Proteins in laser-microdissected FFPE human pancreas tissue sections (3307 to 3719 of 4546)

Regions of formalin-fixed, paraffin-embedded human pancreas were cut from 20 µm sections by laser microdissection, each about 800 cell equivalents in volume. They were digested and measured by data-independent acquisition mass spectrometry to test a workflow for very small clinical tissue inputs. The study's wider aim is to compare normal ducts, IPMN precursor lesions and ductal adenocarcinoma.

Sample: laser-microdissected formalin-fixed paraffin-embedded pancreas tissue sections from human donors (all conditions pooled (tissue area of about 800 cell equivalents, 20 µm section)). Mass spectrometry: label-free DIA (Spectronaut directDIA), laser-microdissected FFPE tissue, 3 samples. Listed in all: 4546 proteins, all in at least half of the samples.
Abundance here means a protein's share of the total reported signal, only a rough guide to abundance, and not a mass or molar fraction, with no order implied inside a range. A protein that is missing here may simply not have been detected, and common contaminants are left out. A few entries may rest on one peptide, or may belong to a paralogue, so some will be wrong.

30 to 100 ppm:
* AARS2 (Alanine--tRNA ligase, mitochondrial) [Q5JTZ9]
* AASS (Alpha-aminoadipic semialdehyde synthase, mitochondrial) [Q9UDR5]
* ABCF2 (ATP-binding cassette sub-family F member 2) [Q9UG63]
* ABHD12 (Lysophosphatidylserine lipase ABHD12) [Q8N2K0]
* ACAP2 (Arf-GAP with coiled-coil, ANK repeat and PH domain-containing protein 2) [Q15057]
* ACOX1 (Peroxisomal acyl-coenzyme A oxidase 1) [Q15067]
* ADAM10 (Disintegrin and metalloproteinase domain-containing protein 10) [O14672]
* ADPGK (ADP-dependent glucokinase) [Q9BRR6]
* ADRA2A (Alpha-2A adrenergic receptor) [P08913]
* ADSS2 (Adenylosuccinate synthetase isozyme 2) [P30520]
* AEBP1 (Adipocyte enhancer-binding protein 1) [Q8IUX7]
* AFTPH (Aftiphilin) [Q6ULP2]
* AGO1 (Protein argonaute-1) [Q9UL18]
* AGO2 (Protein argonaute-2) [Q9UKV8]
* AGO3 (Protein argonaute-3) [Q9H9G7]
* AGT (Angiotensinogen) [P01019]
* AHCTF1 (Protein ELYS) [Q8WYP5]
* ALG10/ALG10B (Dol-P-Glc:Glc(2)Man(9)GlcNAc(2)-PP-Dol alpha-1,2-glucosyltransferase) [Q5BKT4]
* AMT (Aminomethyltransferase, mitochondrial) [P48728]
* ANGPTL2 (Angiopoietin-related protein 2) [Q9UKU9]
* AP1AR (AP-1 complex-associated regulatory protein) [Q63HQ0]
* AP1S1 (AP-1 complex subunit sigma-1A) [P61966]
* AP3D1 (AP-3 complex subunit delta-1) [O14617]
* APP (Amyloid-beta precursor protein) [P05067]
* APPL2 (DCC-interacting protein 13-beta) [Q8NEU8]
* ARG1 (Arginase-1) [P05089]
* ARHGAP12 (Rho GTPase-activating protein 12) [Q8IWW6]
* ARHGDIB (Rho GDP-dissociation inhibitor 2) [P52566]
* ARHGEF12 (Rho guanine nucleotide exchange factor 12) [Q9NZN5]
* ARHGEF16 (Rho guanine nucleotide exchange factor 16) [Q5VV41]
* ARHGEF18 (Rho guanine nucleotide exchange factor 18) [Q6ZSZ5]
* ARMCX1 (Armadillo repeat-containing X-linked protein 1) [Q9P291]
* ARMT1 (Damage-control phosphatase ARMT1) [Q9H993]
* ARPC5 (Actin-related protein 2/3 complex subunit 5) [O15511]
* ASCC3 (Activating signal cointegrator 1 complex subunit 3) [Q8N3C0]
* ATAD1 (Outer mitochondrial transmembrane helix translocase) [Q8NBU5]
* ATG3 (Ubiquitin-like-conjugating enzyme ATG3) [Q9NT62]
* ATL2 (Atlastin-2) [Q8NHH9]
* ATOX1 (Copper transport protein ATOX1) [O00244]
* ATP5MF (ATP synthase F(0) complex subunit f, mitochondrial) [P56134]
* ATP6V1E1 (V-type proton ATPase subunit E 1) [P36543]
* ATP8A1 (Phospholipid-transporting ATPase IA) [Q9Y2Q0]
* AZI2 (5-azacytidine-induced protein 2) [Q9H6S1]
* B3GAT3 (Galactosylgalactosylxylosylprotein 3-beta-glucuronosyltransferase 3) [O94766]
* B4GALT1 (Beta-1,4-galactosyltransferase 1) [P15291]
* BABAM1 (BRISC and BRCA1-A complex member 1) [Q9NWV8]
* BAG3 (BAG family molecular chaperone regulator 3) [O95817]
* BAK1 (Bcl-2 homologous antagonist/killer) [Q16611]
* BASP1 (Brain acid soluble protein 1) [P80723]
* BCAM (Basal cell adhesion molecule) [P50895]
* BLMH (Bleomycin hydrolase) [Q13867]
* BLOC1S1 (Biogenesis of lysosome-related organelles complex 1 subunit 1) [P78537]
* BMP2K (BMP-2-inducible protein kinase) [Q9NSY1]
* BMS1 (Ribosome biogenesis protein BMS1 homolog) [Q14692]
* BORCS6 (BLOC-1-related complex subunit 6) [Q96GS4]
* BTF3L4 (Transcription factor BTF3 homolog 4) [Q96K17]
* BYSL (Bystin) [Q13895]
* C1orf198 (Uncharacterized protein C1orf198) [Q9H425]
* C1QB (Complement C1q subcomponent subunit B) [P02746]
* CARD19 (Caspase recruitment domain-containing protein 19) [Q96LW7]
* CARM1 (Histone-arginine methyltransferase CARM1) [Q86X55]
* CARMIL1 (F-actin-uncapping protein LRRC16A) [Q5VZK9]
* CASP8AP2 (CASP8-associated protein 2) [Q9UKL3]
* CCDC25 (Coiled-coil domain-containing protein 25) [Q86WR0]
* CD14 (Monocyte differentiation antigen CD14) [P08571]
* CDH11 (Cadherin-11) [P55287]
* CDK18 (Cyclin-dependent kinase 18) [Q07002]
* CDK9 (Cyclin-dependent kinase 9) [P50750]
* CENPC (Centromere protein C) [Q03188]
* CFL2 (Cofilin-2) [Q9Y281]
* CHKB (Choline/ethanolamine kinase) [Q9Y259]
* CKAP5 (Cytoskeleton-associated protein 5) [Q14008]
* CKB (Creatine kinase B-type) [P12277]
* CLIP2 (CAP-Gly domain-containing linker protein 2) [Q9UDT6]
* CMPK2 (UMP-CMP kinase 2, mitochondrial) [Q5EBM0]
* CMTM4 (CKLF-like MARVEL transmembrane domain-containing protein 4) [Q8IZR5]
* CNN3 (Calponin-3) [Q15417]
* COL12A1 (Collagen alpha-1(XII) chain) [Q99715]
* COL20A1 (Collagen alpha-1(XX) chain) [Q9P218]
* COL5A1 (Collagen alpha-1(V) chain) [P20908]
* COMMD3 (COMM domain-containing protein 3) [Q9UBI1]
* COQ10B (Coenzyme Q-binding protein COQ10 homolog B, mitochondrial) [Q9H8M1]
* COQ8B (Atypical kinase COQ8B, mitochondrial) [Q96D53]
* COX7A2 (Cytochrome c oxidase subunit 7A2, mitochondrial) [P14406]
* CPM (Carboxypeptidase M) [P14384]
* CREG1 (Protein CREG1) [O75629]
* CRKL (Crk-like protein) [P46109]
* CRNKL1 (Crooked neck-like protein 1) [Q9BZJ0]
* CUL2 (Cullin-2) [Q13617]
* CZIB (CXXC motif containing zinc binding protein) [Q9NWV4]
* DCAF1 (DDB1- and CUL4-associated factor 1) [Q9Y4B6]
* DCAF13 (DDB1- and CUL4-associated factor 13) [Q9NV06]
* DCAF7 (DDB1- and CUL4-associated factor 7) [P61962]
* DCTN5 (Dynactin subunit 5) [Q9BTE1]
* DDX28 (Probable ATP-dependent RNA helicase DDX28) [Q9NUL7]
* DDX3Y (ATP-dependent RNA helicase DDX3Y) [O15523]
* DHX16 (Pre-mRNA-splicing factor ATP-dependent RNA helicase DHX16) [O60231]
* DMTN (Dematin) [Q08495]
* DNAJB4 (DnaJ homolog subfamily B member 4) [Q9UDY4]
* DPP7 (Dipeptidyl peptidase 2) [Q9UHL4]
* DTWD2 (tRNA-uridine aminocarboxypropyltransferase 2) [Q8NBA8]
* DTX3L (E3 ubiquitin-protein ligase DTX3L) [Q8TDB6]
* DYNC1LI2 (Cytoplasmic dynein 1 light intermediate chain 2) [O43237]
* EHD2 (EH domain-containing protein 2) [Q9NZN4]
* EIF4EBP1 (Eukaryotic translation initiation factor 4E-binding protein 1) [Q13541]
* EMC4 (ER membrane protein complex subunit 4) [Q5J8M3]
* ENAH (Protein enabled homolog) [Q8N8S7]
* ENG (Endoglin) [P17813]
* EPHB3 (Ephrin type-B receptor 3) [P54753]
* EPX (Eosinophil peroxidase) [P11678]
* ERP27 (Endoplasmic reticulum resident protein 27) [Q96DN0]
* EXOC3L4 (Exocyst complex component 3-like protein 4) [Q17RC7]
* EXOSC2 (Exosome complex component RRP4) [Q13868]
* F9 (Coagulation factor IX) [P00740]
* FAAH (Fatty-acid amide hydrolase 1) [O00519]
* FADD (FAS-associated death domain protein) [Q13158]
* FAF2 (FAS-associated factor 2) [Q96CS3]
* FAM168A (Protein FAM168A) [Q92567]
* FAM171A1 (Protein FAM171A1) [Q5VUB5]
* FAM234A (Protein FAM234A) [Q9H0X4]
* FAM83H (Protein FAM83H) [Q6ZRV2]
* FBP2 (Fructose-1,6-bisphosphatase isozyme 2) [O00757]
* FERMT2 (Fermitin family homolog 2) [Q96AC1]
* FES (Tyrosine-protein kinase Fes/Fps) [P07332]
* FGA (Fibrinogen alpha chain) [P02671]
* FGD4 (FYVE, RhoGEF and PH domain-containing protein 4) [Q96M96]
* FGL1 (Fibrinogen-like protein 1) [Q08830]
* FHL3 (Four and a half LIM domains protein 3) [Q13643]
* FICD (Protein adenylyltransferase FICD) [Q9BVA6]
* FN3K (Fructosamine-3-kinase) [Q9H479]
* FNDC3A (Fibronectin type-III domain-containing protein 3A) [Q9Y2H6]
* FOXK1 (Forkhead box protein K1) [P85037]
* FTSJ3 (pre-rRNA 2'-O-ribose RNA methyltransferase FTSJ3) [Q8IY81]
* GALE (UDP-glucose 4-epimerase) [Q14376]
* GALM (Galactose mutarotase) [Q96C23]
* GATD1 (Glutamine amidotransferase-like class 1 domain-containing protein 1) [Q8NB37]
* GBA1 (Lysosomal acid glucosylceramidase) [P04062]
* GCC1 (GRIP and coiled-coil domain-containing protein 1) [Q96CN9]
* GDA (Guanine deaminase) [Q9Y2T3]
* GFM2 (Ribosome-releasing factor 2, mitochondrial) [Q969S9]
* GLRX (Glutaredoxin-1) [P35754]
* GLUL (Glutamine synthetase) [P15104]
* GOLGA2 (Golgin subfamily A member 2) [Q08379]
* GOLGA5 (Golgin subfamily A member 5) [Q8TBA6]
* GSAP (Gamma-secretase-activating protein) [A4D1B5]
* GSK3A (Glycogen synthase kinase-3 alpha) [P49840]
* GTF2F1 (General transcription factor IIF subunit 1) [P35269]
* GTF3C2 (General transcription factor 3C polypeptide 2) [Q8WUA4]
* HACD3 (Very-long-chain (3R)-3-hydroxyacyl-CoA dehydratase 3) [Q9P035]
* HDAC1 (Histone deacetylase 1) [Q13547]
* HM13 (Signal peptide peptidase) [Q8TCT9]
* HNMT (Histamine N-methyltransferase) [P50135]
* HPF1 (Histone PARylation factor 1) [Q9NWY4]
* HSPA12B (Heat shock 70 kDa protein 12B) [Q96MM6]
* HSPBP1 (Hsp70-binding protein 1) [Q9NZL4]
* HTT (Huntingtin) [P42858]
* HYPK (Huntingtin-interacting protein K) [Q9NX55]
* ICAM3 (Intercellular adhesion molecule 3) [P32942]
* IDUA (Alpha-L-iduronidase) [P35475]
* IFIT1 (Antiviral innate immune response effector IFIT1) [P09914]
* IFT172 (Intraflagellar transport protein 172 homolog) [Q9UG01]
* IGSF8 (Immunoglobulin superfamily member 8) [Q969P0]
* IK (Protein Red) [Q13123]
* IL16 (Pro-interleukin-16) [Q14005]
* IMPA1 (Inositol monophosphatase 1) [P29218]
* IMPDH1 (Inosine-5'-monophosphate dehydrogenase 1) [P20839]
* INTS6 (Integrator complex subunit 6) [Q9UL03]
* IREB2 (Iron-responsive element-binding protein 2) [P48200]
* ITGB5 (Integrin beta-5) [P18084]
* ITPR2 (Inositol 1,4,5-trisphosphate-gated calcium channel ITPR2) [Q14571]
* ITSN1 (Intersectin-1) [Q15811]
* JMJD7 (Bifunctional peptidase and (3S)-lysyl hydroxylase JMJD7) [P0C870]
* KCMF1 (E3 ubiquitin-protein ligase KCMF1) [Q9P0J7]
* KGD4 (Alpha-ketoglutarate dehydrogenase component 4) [P82909]
* KIAA1191 (Putative monooxygenase p33MONOX) [Q96A73]
* KIF5B (Kinesin-1 heavy chain) [P33176]
* KRTCAP3 (Keratinocyte-associated protein 3) [Q53RY4]
* LARP4B (La-related protein 4B) [Q92615]
* LARP7 (La-related protein 7) [Q4G0J3]
* LRATD2 (Protein LRATD2) [Q96KN1]
* LRG1 (Leucine-rich alpha-2-glycoprotein) [P02750]
* LRIG1 (Leucine-rich repeats and immunoglobulin-like domains protein 1) [Q96JA1]
* LZTFL1 (Leucine zipper transcription factor-like protein 1) [Q9NQ48]
* MAP1B (Microtubule-associated protein 1B) [P46821]
* MAP1S (Microtubule-associated protein 1S) [Q66K74]
* MAP2K4 (Dual specificity mitogen-activated protein kinase kinase 4) [P45985]
* MAP2K6 (Dual specificity mitogen-activated protein kinase kinase 6) [P52564]
* MAP2K7 (Dual specificity mitogen-activated protein kinase kinase 7) [O14733]
* MARK3/MARK1 (MAP/microtubule affinity-regulating kinase 3) [P27448]
* MARVELD2 (MARVEL domain-containing protein 2) [Q8N4S9]
* MAST3 (Microtubule-associated serine/threonine-protein kinase 3) [O60307]
* MBLAC1 (Metallo-beta-lactamase domain-containing protein 1) [A4D2B0]
* MCAM (Cell surface glycoprotein MUC18) [P43121]
* MEAF6 (Chromatin modification-related protein MEAF6) [Q9HAF1]
* MECR (Enoyl-[acyl-carrier-protein] reductase, mitochondrial) [Q9BV79]
* MED1 (Mediator of RNA polymerase II transcription subunit 1) [Q15648]
* MFAP1 (Microfibrillar-associated protein 1) [P55081]
* MFAP4 (Microfibril-associated glycoprotein 4) [P55083]
* MICOS13 (MICOS complex subunit MIC13) [Q5XKP0]
* MINK1 (Misshapen-like kinase 1) [Q8N4C8]
* MMAA (Methylmalonic aciduria type A protein, mitochondrial) [Q8IVH4]
* MOB1B (MOB kinase activator 1B) [Q7L9L4]
* MOCS2 (Molybdopterin synthase sulfur carrier subunit) [O96033]
* MOCS3 (Adenylyltransferase and sulfurtransferase MOCS3) [O95396]
* MRPL47 (Large ribosomal subunit protein uL29m) [Q9HD33]
* MRPL48 (Large ribosomal subunit protein mL48) [Q96GC5]
* MRPL51 (Large ribosomal subunit protein mL51) [Q4U2R6]
* MRPL9 (Large ribosomal subunit protein bL9m) [Q9BYD2]
* MRPS15 (Small ribosomal subunit protein uS15m) [P82914]
* MRPS16 (Small ribosomal subunit protein bS16m) [Q9Y3D3]
* MRPS18A (Large ribosomal subunit protein mL66) [Q9NVS2]
* MSH3 (DNA mismatch repair protein Msh3) [P20585]
* MSI2 (RNA-binding protein Musashi homolog 2) [Q96DH6]
* MT-ND2 (NADH-ubiquinone oxidoreductase chain 2) [P03891]
* MTHFSD (Methenyltetrahydrofolate synthase domain-containing protein) [Q2M296]
* MTM1 (Myotubularin) [Q13496]
* MTPN (Myotrophin) [P58546]
* MTR (Methionine synthase) [Q99707]
* MTRR (Methionine synthase reductase) [Q9UBK8]
* MTUS2 (Microtubule-associated tumor suppressor candidate 2) [Q5JR59]
* MYEF2 (Myelin expression factor 2) [Q9P2K5]
* MYH11 (Myosin-11) [P35749]
* MYL9 (Myosin regulatory light polypeptide 9) [P24844]
* MYOF (Myoferlin) [Q9NZM1]
* MZB1 (Marginal zone B- and B1-cell-specific protein) [Q8WU39]
* NAA35 (N-alpha-acetyltransferase 35, NatC auxiliary subunit) [Q5VZE5]
* NAA50 (N-alpha-acetyltransferase 50) [Q9GZZ1]
* NCK2 (Cytoplasmic protein NCK2) [O43639]
* NDRG1 (Protein NDRG1) [Q92597]
* NDUFA1 (NADH dehydrogenase [ubiquinone] 1 alpha subcomplex subunit 1) [O15239]
* NDUFA7 (NADH dehydrogenase [ubiquinone] 1 alpha subcomplex subunit 7) [O95182]
* NECTIN4 (Nectin-4) [Q96NY8]
* NFKB2 (Nuclear factor NF-kappa-B p100 subunit) [Q00653]
* NLN (Neurolysin, mitochondrial) [Q9BYT8]
* NME1 (Nucleoside diphosphate kinase A) [P15531]
* NOB1 (RNA-binding protein NOB1) [Q9ULX3]
* NOC4L (Nucleolar complex protein 4 homolog) [Q9BVI4]
* NUCB1 (Nucleobindin-1) [Q02818]
* NUDT16L1 (Tudor-interacting repair regulator protein) [Q9BRJ7]
* NUDT4 (Diphosphoinositol polyphosphate phosphohydrolase 2) [Q9NZJ9]
* NUP35 (Nucleoporin NUP35) [Q8NFH5]
* OGFOD3 (2-oxoglutarate and iron-dependent oxygenase domain-containing protein 3) [Q6PK18]
* OGT (UDP-N-acetylglucosamine--peptide N-acetylglucosaminyltransferase 110 kDa subunit) [O15294]
* OLFML1 (Olfactomedin-like protein 1) [Q6UWY5]
* OSBPL11/OSBPL10 (Oxysterol-binding protein-related protein 11) [Q9BXB4]
* OSBPL2 (Oxysterol-binding protein-related protein 2) [Q9H1P3]
* OSBPL8 (Oxysterol-binding protein-related protein 8) [Q9BZF1]
* P4HA2 (Prolyl 4-hydroxylase subunit alpha-2) [O15460]
* PACS1 (Phosphofurin acidic cluster sorting protein 1) [Q6VY07]
* PAM (Peptidyl-glycine alpha-amidating monooxygenase) [P19021]
* PCBP2 (Poly(rC)-binding protein 2) [Q15366]
* PCTP (Phosphatidylcholine transfer protein) [Q9UKL6]
* PDLIM2 (PDZ and LIM domain protein 2) [Q96JY6]
* PDS5A (Sister chromatid cohesion protein PDS5 homolog A) [Q29RF7]
* PDX1 (Pancreas/duodenum homeobox protein 1) [P52945]
* PEF1 (Peflin) [Q9UBV8]
* PFKFB2 (6-phosphofructo-2-kinase/fructose-2,6-bisphosphatase 2) [O60825]
* PGP (Glycerol-3-phosphate phosphatase) [A6NDG6]
* PHF1 (PHD finger protein 1) [O43189]
* PHF6 (PHD finger protein 6) [Q8IWS0]
* PHKG2 (Phosphorylase b kinase gamma catalytic chain, liver/testis isoform) [P15735]
* PHLDB1 (Pleckstrin homology-like domain family B member 1) [Q86UU1]
* PIK3R4 (Phosphoinositide 3-kinase regulatory subunit 4) [Q99570]
* PLCG2 (1-phosphatidylinositol 4,5-bisphosphate phosphodiesterase gamma-2) [P16885]
* PLGRKT (Plasminogen receptor (KT)) [Q9HBL7]
* PLIN5 (Perilipin-5) [Q00G26]
* PLOD1 (Procollagen-lysine,2-oxoglutarate 5-dioxygenase 1) [Q02809]
* PLRG1 (Pleiotropic regulator 1) [O43660]
* PLXND1 (Plexin-D1) [Q9Y4D7]
* PODN (Podocan) [Q7Z5L7]
* POF1B (Protein POF1B) [Q8WVV4]
* POLDIP3 (Polymerase delta-interacting protein 3) [Q9BY77]
* POLR1E (DNA-directed RNA polymerase I subunit RPA49) [Q9GZS1]
* POLR2E (DNA-directed RNA polymerases I, II, and III subunit RPABC1) [P19388]
* PPIL1 (Peptidyl-prolyl cis-trans isomerase-like 1) [Q9Y3C6]
* PPP1R11 (E3 ubiquitin-protein ligase PPP1R11) [O60927]
* PPP1R13L (RelA-associated inhibitor) [Q8WUF5]
* PPP1R1A (Protein phosphatase 1 regulatory subunit 1A) [Q13522]
* PPP1R2 (Protein phosphatase inhibitor 2) [P41236]
* PPP1R21 (Protein phosphatase 1 regulatory subunit 21) [Q6ZMI0]
* PPP2R5A (Serine/threonine-protein phosphatase 2A 56 kDa regulatory subunit alpha isoform) [Q15172]
* PPP2R5C (Serine/threonine-protein phosphatase 2A 56 kDa regulatory subunit gamma isoform) [Q13362]
* PPP2R5D (Serine/threonine-protein phosphatase 2A 56 kDa regulatory subunit delta isoform) [Q14738]
* PPP2R5E (Serine/threonine-protein phosphatase 2A 56 kDa regulatory subunit epsilon isoform) [Q16537]
* PRKG1 (cGMP-dependent protein kinase 1) [Q13976]
* PROS1 (Vitamin K-dependent protein S) [P07225]
* PRPF3 (U4/U6 small nuclear ribonucleoprotein Prp3) [O43395]
* PSEN1/PSEN2 (Presenilin-1) [P49768]
* PTGES2 (Prostaglandin E synthase 2) [Q9H7Z7]
* PTPRK (Receptor-type tyrosine-protein phosphatase kappa) [Q15262]
* PTRHD1 (Putative peptidyl-tRNA hydrolase PTRHD1) [Q6GMV3]
* QRSL1 (Glutamyl-tRNA(Gln) amidotransferase subunit A, mitochondrial) [Q9H0R6]
* QSOX2 (Sulfhydryl oxidase 2) [Q6ZRP7]
* QTRT1 (Queuine tRNA-ribosyltransferase catalytic subunit 1) [Q9BXR0]
* QTRT2 (Queuine tRNA-ribosyltransferase accessory subunit 2) [Q9H974]
* RABGAP1 (Rab GTPase-activating protein 1) [Q9Y3P9]
* RABGEF1 (Rab5 GDP/GTP exchange factor) [Q9UJ41]
* RADIL (Ras-associating and dilute domain-containing protein) [Q96JH8]
* RANBP6 (Ran-binding protein 6) [O60518]
* RAP1GDS1 (Rap1 GTPase-GDP dissociation stimulator 1) [P52306]
* RBBP5 (Retinoblastoma-binding protein 5) [Q15291]
* RBCK1 (RanBP-type and C3HC4-type zinc finger-containing protein 1) [Q9BYM8]
* RBM3 (RNA-binding protein 3) [P98179]
* RBM33 (RNA-binding protein 33) [Q96EV2]
* RBM4B/RBM4 (RNA-binding protein 4B) [Q9BQ04]
* RFC4 (Replication factor C subunit 4) [P35249]
* RHOC (Rho-related GTP-binding protein RhoC) [P08134]
* RIPK1 (Receptor-interacting serine/threonine-protein kinase 1) [Q13546]
* RNF214 (RING finger protein 214) [Q8ND24]
* RPA2 (Replication protein A 32 kDa subunit) [P15927]
* RPP25L (Ribonuclease P protein subunit p25-like protein) [Q8N5L8]
* RPRD1B (Regulation of nuclear pre-mRNA domain-containing protein 1B) [Q9NQG5]
* RRP15 (RRP15-like protein) [Q9Y3B9]
* RTN3 (Reticulon-3) [O95197]
* RUFY1 (RUN and FYVE domain-containing protein 1) [Q96T51]
* RXRB (Retinoic acid receptor RXR-beta) [P28702]
* SAE1 (SUMO-activating enzyme subunit 1) [Q9UBE0]
* SCD5 (Stearoyl-CoA desaturase 5) [Q86SK9]
* SCP2 (Sterol carrier protein 2) [P22307]
* SDE2 (Splicing regulator SDE2) [Q6IQ49]
* SELENOO (Protein adenylyltransferase SelO, mitochondrial) [Q9BVL4]
* SF1 (Splicing factor 1) [Q15637]
* SGF29 (SAGA-associated factor 29) [Q96ES7]
* SHFL (Shiftless antiviral inhibitor of ribosomal frameshifting protein) [Q9NUL5]
* SLAIN2 (SLAIN motif-containing protein 2) [Q9P270]
* SLC25A15 (Mitochondrial ornithine transporter 1) [Q9Y619]
* SLC27A2 (Long-chain fatty acid transport protein 2) [O14975]
* SLC30A5 (Proton-coupled zinc antiporter SLC30A5) [Q8TAD4]
* SLC37A4 (Glucose-6-phosphate exchanger SLC37A4) [O43826]
* SLC4A1AP (Kanadaptin) [Q9BWU0]
* SLFN5 (Schlafen family member 5) [Q08AF3]
* SMAD2 (Mothers against decapentaplegic homolog 2) [Q15796]
* SMCHD1 (Structural maintenance of chromosomes flexible hinge domain-containing protein 1) [A6NHR9]
* SMYD3 (Histone-lysine N-methyltransferase SMYD3) [Q9H7B4]
* SNW1 (SNW domain-containing protein 1) [Q13573]
* SNX17 (Sorting nexin-17) [Q15036]
* SOAT1 (Sterol O-acyltransferase 1) [P35610]
* ST14 (Suppressor of tumorigenicity 14 protein) [Q9Y5Y6]
* STARD13 (StAR-related lipid transfer protein 13) [Q9Y3M8]
* STIM1 (Stromal interaction molecule 1) [Q13586]
* STK25 (Serine/threonine-protein kinase 25) [O00506]
* STS (Steryl-sulfatase) [P08842]
* STUB1 (E3 ubiquitin-protein ligase CHIP) [Q9UNE7]
* STX6 (Syntaxin-6) [O43752]
* STX7 (Syntaxin-7) [O15400]
* STXBP2 (Syntaxin-binding protein 2) [Q15833]
* SVIL (Supervillin) [O95425]
* SYNM (Synemin) [O15061]
* TAF15 (TATA-binding protein-associated factor 2N) [Q92804]
* TARDBP (TAR DNA-binding protein 43) [Q13148]
* TASOR (Protein TASOR) [Q9UK61]
* TBC1D9B (TBC1 domain family member 9B) [Q66K14]
* TCF25 (Ribosome quality control complex subunit TCF25) [Q9BQ70]
* TCOF1 (Treacle protein) [Q13428]
* THOC6 (THO complex subunit 6) [Q86W42]
* THUMPD1 (THUMP domain-containing protein 1) [Q9NXG2]
* TIMM13 (Mitochondrial import inner membrane translocase subunit Tim13) [Q9Y5L4]
* TIMM8B (Mitochondrial import inner membrane translocase subunit Tim8 B) [Q9Y5J9]
* TLN2 (Talin-2) [Q9Y4G6]
* TMC4 (Voltage-gated chloride channel TMC4) [Q7Z404]
* TMED1 (Transmembrane emp24 domain-containing protein 1) [Q13445]
* TMED2 (Transmembrane emp24 domain-containing protein 2) [Q15363]
* TMEM119 (Transmembrane protein 119) [Q4V9L6]
* TMEM259 (Membralin) [Q4ZIN3]
* TMX1 (Thioredoxin-related transmembrane protein 1) [Q9H3N1]
* TOM1L1 (TOM1-like protein 1) [O75674]
* TOR1A (Torsin-1A) [O14656]
* TPBG (Trophoblast glycoprotein) [Q13641]
* TPRG1L (Tumor protein p63-regulated gene 1-like protein) [Q5T0D9]
* TRIM47 (E3 ubiquitin-protein ligase TRIM47) [Q96LD4]
* TRIM56 (E3 ubiquitin-protein ligase TRIM56) [Q9BRZ2]
* TSPAN3 (Tetraspanin-3) [O60637]
* TTC13 (Tetratricopeptide repeat protein 13) [Q8NBP0]
* TUBB6 (Tubulin beta-6 chain) [Q9BUF5]
* TUBGCP3 (Gamma-tubulin complex component 3) [Q96CW5]
* TUSC1 (Tumor suppressor candidate gene 1 protein) [Q2TAM9]
* TXNRD2 (Thioredoxin reductase 2, mitochondrial) [Q9NNW7]
* UBE4A (Ubiquitin conjugation factor E4 A) [Q14139]
* UBQLN4 (Ubiquilin-4) [Q9NRR5]
* UBR1 (E3 ubiquitin-protein ligase UBR1) [Q8IWV7]
* UBR3 (E3 ubiquitin-protein ligase UBR3) [Q6ZT12]
* UBR7 (Putative E3 ubiquitin-protein ligase UBR7) [Q8N806]
* USP14 (Ubiquitin carboxyl-terminal hydrolase 14) [P54578]
* USP6NL (USP6 N-terminal-like protein) [Q92738]
* UTP14C/UTP14A (U3 small nucleolar RNA-associated protein 14 homolog C) [Q5TAP6]
* UTP4 (U3 small nucleolar RNA-associated protein 4 homolog) [Q969X6]
* VPS13B (Intermembrane lipid transfer protein VPS13B) [Q7Z7G8]
* VPS28 (Vacuolar protein sorting-associated protein 28 homolog) [Q9UK41]
* VPS37C (Vacuolar protein sorting-associated protein 37C) [A5D8V6]
* VPS8 (Vacuolar protein sorting-associated protein 8 homolog) [Q8N3P4]
* VWA5A (von Willebrand factor A domain-containing protein 5A) [O00534]
* VWF (von Willebrand factor) [P04275]
* WASHC2A/WASHC2C (WASH complex subunit 2A) [Q641Q2]
* WDR11 (WD repeat-containing protein 11) [Q9BZH6]
* WDR33 (pre-mRNA 3' end processing protein WDR33) [Q9C0J8]
* WDR45 (WD repeat domain phosphoinositide-interacting protein 4) [Q9Y484]
* WDR77 (Methylosome protein WDR77) [Q9BQA1]
* WFS1 (Wolframin) [O76024]
* WRAP53 (Telomerase Cajal body protein 1) [Q9BUR4]
* XAB2 (Pre-mRNA-splicing factor SYF1) [Q9HCS7]
* XPO4 (Exportin-4) [Q9C0E2]
* YBX3 (Y-box-binding protein 3) [P16989]
* YLPM1 (YLP motif-containing protein 1) [P49750]
* YOD1 (Ubiquitin thioesterase OTU1) [Q5VVQ6]
* ZC3H14 (Zinc finger CCCH domain-containing protein 14) [Q6PJT7]
* ZC4H2 (Zinc finger C4H2 domain-containing protein) [Q9NQZ6]
* ZFP91 (E3 ubiquitin-protein ligase ZFP91) [Q96JP5]
* ZFPL1 (Zinc finger protein-like 1) [O95159]
* ZNF330 (Zinc finger protein 330) [Q9Y3S2]
* ZNF764/ZNF747 (Zinc finger protein 764) [Q96H86]
* ZNHIT2 (Zinc finger HIT domain-containing protein 2) [Q9UHR6]
* ZPR1 (Zinc finger protein ZPR1) [O75312]
* ZZEF1 (Zinc finger ZZ-type and EF-hand domain-containing protein 1) [O43149]